## Hypsibius exemplaris Putative Cofilin/actin-depolymerizing factor-like protein (BV898_10291) [A0A1W0WKB9]

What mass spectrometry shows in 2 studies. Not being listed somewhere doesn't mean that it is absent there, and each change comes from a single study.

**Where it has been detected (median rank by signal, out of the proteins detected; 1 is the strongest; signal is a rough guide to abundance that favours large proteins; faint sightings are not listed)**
* whole body: no. 290 of 2000 (1 study)
* whole organism: no. 410 of 2700 (1 study)

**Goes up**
* whole adult Hypsibius exemplaris tardigrades; 500 Gy gamma irradiation with 18 h recovery vs untreated: 1.6-fold (n=3)